proB – Glutamate 5-kinase, Escherichia coli

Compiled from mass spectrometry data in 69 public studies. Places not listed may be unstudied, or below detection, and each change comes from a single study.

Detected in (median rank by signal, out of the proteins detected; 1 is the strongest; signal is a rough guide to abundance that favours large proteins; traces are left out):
• cultured cells (Escherichia coli with Escherichia virus T7) — rank 440 of 2700 (1 study)
• cultured cells (Escherichia coli with Piromyces finnis) — rank 480 of 1600 (1 study)
• cultured cells — rank 600 of 1700 (60 studies, middle half 480 to 760)
• cultured cells (Escherichia coli with Eggerthella lenta) — rank 560 of 1300 (1 study)
• biofilm — rank 940 of 2100 (2 studies, 860 to 1000)
• adhered cells — rank 660 of 950 (1 study)
• cultured cells (Escherichia coli with Escherichia phage hildybeyeler) — rank 1100 of 2400 (1 study)

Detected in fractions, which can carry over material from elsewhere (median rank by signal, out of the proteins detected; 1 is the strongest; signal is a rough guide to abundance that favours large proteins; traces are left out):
• cultured cells, membrane vesicles — rank 140 of 1500 (1 study)
• cultured cells, membrane vesicles, gradient fraction 8 — rank 170 of 2000 (1 study)
• cultured cells, membrane vesicles, gradient fraction 10 — rank 150 of 1100 (1 study)
• cultured cells, protein aggregates — rank 240 of 2400 (1 study)
• cultured cells, membrane vesicles, gradient fraction 2 — rank 140 of 760 (1 study)
• cultured cells, membrane vesicles, gradient fraction 11 — rank 240 of 1900 (1 study)
• cultured cells, membrane vesicles, gradient fraction 7 — rank 250 of 2000 (1 study)
• cultured cells, membranes — rank 270 of 2000 (1 study)
• cultured cells, membrane vesicles, gradient fraction 6 — rank 310 of 2000 (1 study)
• cultured cells, membrane vesicles, gradient fraction 3 — rank 320 of 1600 (1 study)
• cultured cells, membrane vesicles, gradient fraction 5 — rank 360 of 2000 (1 study)
• cultured cells, membrane vesicles, gradient fraction 4 — rank 380 of 2000 (1 study)
• cultured cells, soluble high molecular weight fraction — rank 390 of 1800 (1 study)
• cultured cells, soluble fraction — rank 610 of 2100 (1 study)

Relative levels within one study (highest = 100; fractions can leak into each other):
• fractions of cultured cells: membrane vesicles, gradient fraction 8 100, membrane vesicles 95, membrane vesicles, gradient fraction 7 75, membrane vesicles, gradient fraction 2 75, down to membrane vesicles, gradient fraction 5 55

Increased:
• Escherichia coli K-12 cells growing in LB | 90 min outgrowth vs stationary phase (0 min) | 1.6× (n=2)
• Escherichia coli K-12 MG1655 cells grown in Gutnick minimal medium and nitrogen-starved for 24 h | hfq deletion vs wild type | 1.6× (n=3)

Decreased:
• Escherichia coli K-12 cells | norvaline added vs no addition, editing-deficient IleRS with clpB deletion | 1.5× (n=4)
• Escherichia coli K-12 DH5α cells grown in M9LB medium | exponential phase vs lag phase | 1.4× (n=3)
• OOPS interphase (protein-RNA adducts) from UV-cross-linked Escherichia coli K-12 DH5α cells grown in M9LB medium | exponential phase vs lag phase | 1.4× (n=3)
• Escherichia coli K-12 MG1655 cells grown in Gutnick minimal medium and nitrogen-starved for 24 h | sdsR deletion vs wild type | 1.4× (n=3)
• Escherichia coli K-12 MG1655 cultures | 5x rnpA49 amplification vs rnpA49 parent, both at 40 C | 1.4× (n=2)
• Escherichia coli cells grown in M9 minimal medium | strain LY177 vs strain BW25113, both in glucose | 1.7× (n=3)

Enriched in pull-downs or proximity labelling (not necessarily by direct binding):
• photoaffinity probe streptavidin pull-downs from Escherichia coli K-12 lysate | phosphohistidine analog probe pull-down vs methyl control probe pull-down | 8.8× (n=3)